Succinyladenosine

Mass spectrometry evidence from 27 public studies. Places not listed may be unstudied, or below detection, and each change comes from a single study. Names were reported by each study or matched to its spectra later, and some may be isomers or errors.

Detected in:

• feces (Homo sapiens): 3 studies
• liver (Mus musculus): 3 studies
• kidney (Mus musculus): 2 studies
• mother bulb (Corydalis yanhusuo): 1 study
• son bulb (Corydalis yanhusuo): 1 study
• head (Drosophila melanogaster): 1 study
• fruit (Eriobotrya japonica): 1 study
• thyroid (Homo sapiens): 1 study
• left ventricle (Homo sapiens): 1 study
• skin-derived cells (Homo sapiens): 1 study
• HT-1080 cells (Homo sapiens): 1 study
• lung tumor (Homo sapiens): 1 study
• IMR-90 cells (Homo sapiens): 1 study
• urine (Homo sapiens): 1 study
• clear cell renal cell carcinoma (Homo sapiens): 1 study
• kidney (Homo sapiens): 1 study
• kidney cortex (Mus musculus): 1 study
• CD4+ T cells (Mus musculus): 1 study
• intestinal epithelial cells (Mus musculus): 1 study
• kidney epithelial cells (Mus musculus): 1 study
• heart (Mus musculus): 1 study
• embryonic liver (Mus musculus): 1 study
• embryonic cerebrospinal fluid (Mus musculus): 1 study
• blood serum (Mus musculus): 1 study
• cerebral cortex (Mus musculus): 1 study
• flag leaf (Oryza sativa): 1 study
• leaf (Oryza sativa): 1 study

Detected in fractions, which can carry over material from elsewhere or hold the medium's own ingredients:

• heart interstitial fluid, interstitial fluid (Mus musculus): 1 study
• kidney interstitial fluid, interstitial fluid (Mus musculus): 1 study
• liver interstitial fluid, interstitial fluid (Mus musculus): 1 study
• cultured cells, culture medium (Veillonella parvula): 1 study

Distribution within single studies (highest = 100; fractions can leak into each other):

• Mus musculus: kidney 100, heart 97, liver 68, lung 3
• Mus musculus: heart interstitial fluid interstitial fluid 100, liver interstitial fluid interstitial fluid 83, kidney interstitial fluid interstitial fluid 43, lung interstitial fluid interstitial fluid 2

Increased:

• human adjacent normal kidney tissue from patients with clear cell renal cell carcinoma; warm ischaemia (10-60 min) after resection vs intraoperative in vivo sampling: 5-fold (n=5)
• Fh1 floxed mouse kidney epithelial cells expressing Cas9; Fh1 knockout vs Fh1 floxed, both with Cas9 only: 170-fold (n=3)
• mother bulbs of field-grown Corydalis yanhusuo; maturity period vs expansion period: 5.7-fold (n=3)
• son bulbs of field-grown Corydalis yanhusuo; maturity period vs expansion period: 7.4-fold (n=3)

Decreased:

• CD4+ T cells isolated from spleens of Fbxo7 LacZ mice and activated in culture with anti-CD3 and anti-CD28; Fbxo7 LacZ/LacZ mutant vs wild type, both activated for 48 h: 1.7-fold (n=6)
• feces of infants and young children; age 2 months vs birth: 17-fold (n=40)
• feces of infants and young children; age 6 months vs birth: 43-fold (n=40)
• feces of infants and young children; age 24 months vs birth: 55-fold (n=40)
• intestinal epithelial cells from the proximal small intestine of adult Dars2 fl/fl mice; Dars2 knockout vs control, both Dars2 fl/fl mice given tamoxifen: 3.6-fold (n=8)
• kidneys of newborn (P0) mice; nephron progenitor Tsc1 knockout vs wild type, both vehicle: 1.5-fold (n=7)

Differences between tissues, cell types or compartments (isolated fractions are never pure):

• Mus musculus interstitial fluid; kidney vs heart interstitial fluid: 2.9-fold lower (n=8)
• Mus musculus; liver vs heart: 1.7-fold lower (n=8)
• Mus musculus; lung vs heart: 24-fold lower (n=7)
• Mus musculus interstitial fluid; lung vs heart interstitial fluid: 32-fold lower (n=8)